# FAM3C, Protein FAM3C, Gallus gallus

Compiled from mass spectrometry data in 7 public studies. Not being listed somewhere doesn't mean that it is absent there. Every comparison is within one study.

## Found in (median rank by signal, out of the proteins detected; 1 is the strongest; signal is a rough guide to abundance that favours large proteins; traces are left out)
• brain; rank 1600 of 6300 (1 study)
• chondrogenic micromass culture; rank 1900 of 5900 (1 study)
• embryonic fibroblasts; rank 1200 of 2300 (1 study)
• midbrain; rank 2000 of 5800 (1 study)
• bursa of Fabricius (Gallus gallus with Reticuloendotheliosis virus); rank 2600 of 5600 (1 study)
• DT40 cells; rank 3400 of 6100 (1 study)

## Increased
• chondrogenic micromass cultures from chicken embryonic limb bud chondroprogenitor cells; day 15 vs day 1 of chondrogenic culture: 2.8× (n=3)
• chondrogenic micromass cultures from chicken embryonic limb bud chondroprogenitor cells; day 6 vs day 1 of chondrogenic culture: 2.6× (n=3)

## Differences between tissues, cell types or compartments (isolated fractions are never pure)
• Gallus gallus embryo cells; migrasomes (collagen) vs cell body: 5× higher (n=3)
• Gallus gallus embryo cells; migrasomes (trypsin) vs cell body: 3.9× higher (n=2)